## Zea mays Acetyltransferase component of pyruvate dehydrogenase complex (ZEAMMB73_Zm00001d053580)

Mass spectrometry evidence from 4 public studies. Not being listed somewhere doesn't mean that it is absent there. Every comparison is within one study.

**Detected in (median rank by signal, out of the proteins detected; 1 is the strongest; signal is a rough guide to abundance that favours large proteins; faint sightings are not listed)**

• root | #530 of 960 (1 study)
• leaf | #900 of 1500 (1 study)

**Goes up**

• Herbaspirillum seropedicae HRC54 inoculation vs uninoculated, in roots of maize seedlings (var. Dekalb 7815) grown in CaCl2 solution: 3.2x (n=3)

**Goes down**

• water stress vs well-watered, in leaves of drought-sensitive popcorn inbred line L61 (Zea mays var. everta): 2x (n=3)
• water stress vs well-watered, in leaves of drought-tolerant popcorn inbred line L71 (Zea mays var. everta): quantified only in tolerant irrigated (n=3)
• PEG osmotic stress vs control in sensitive line, in leaves of popcorn maize seedlings of the osmotic-sensitive inbred line 1877-3: 2x (n=3)